== Plasmodium falciparum PF3D7_0728500, EF-hand domain-containing protein ==

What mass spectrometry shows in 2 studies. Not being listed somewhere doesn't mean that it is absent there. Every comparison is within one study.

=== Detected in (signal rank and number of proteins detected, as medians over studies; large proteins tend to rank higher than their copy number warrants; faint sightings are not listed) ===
stage V gametocytes [rank 1500 of 2300 (1 study)]

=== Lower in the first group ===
Plasmodium falciparum parasites in cultured human red blood cells, whole cell lysate; GID2 knockout vs wild type: quantified only in wild type (n=5)
Plasmodium falciparum IGP2 gametocytes in cultured human red blood cells; DPL deletion vs wild type, day 6: quantified only in WT day 6 (n=4)